rpc37 DNA-directed RNA polymerase III subunit rpc5, Schizosaccharomyces pombe

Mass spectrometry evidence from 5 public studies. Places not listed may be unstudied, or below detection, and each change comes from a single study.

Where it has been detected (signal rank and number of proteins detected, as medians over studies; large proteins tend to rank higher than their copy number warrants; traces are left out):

cultured cells — #1900 of 3000 (2 studies, 1600 to 2200)

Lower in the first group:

Schizosaccharomyces pombe whole-cell lysates | phosphate-free medium for 8 h vs before starvation | 1.6x
Schizosaccharomyces pombe whole-cell lysates | phosphate-free medium for 12 h vs before starvation | 1.9x
Schizosaccharomyces pombe whole-cell lysates | phosphate-free medium for 24 h vs before starvation | 2.1x
culture medium of Schizosaccharomyces pombe cells grown in defined synthetic medium for 12 h | phosphate starvation for 12 h vs phosphate-replete medium | 2.4x (n=3)

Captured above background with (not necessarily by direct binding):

anti-GFP pull-downs of MNase-solubilized chromatin from fission yeast cells | GFP-CENP-A (Cnp1) pull-down vs untagged control | 40x (n=4)
anti-HA pull-downs from fission yeast cells | Ino80-3HA pull-down vs untagged control | quantified only in Ino80-HA bait (n=3)